**Oryza sativa Os07g0570300 protein (Os07g0570300) [Q7XIH2]**

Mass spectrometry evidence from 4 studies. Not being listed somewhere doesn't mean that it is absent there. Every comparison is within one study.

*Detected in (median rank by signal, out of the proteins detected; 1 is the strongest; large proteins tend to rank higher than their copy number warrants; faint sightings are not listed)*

- seedling — rank 740 of 4200 (1 study)
- leaf — rank 1800 of 7000 (2 studies, 790 to 2800)
- shoot — rank 1500 of 4300 (1 study)
- shoot (Oryza sativa with Rhizoctonia solani) — rank 1500 of 4300 (1 study)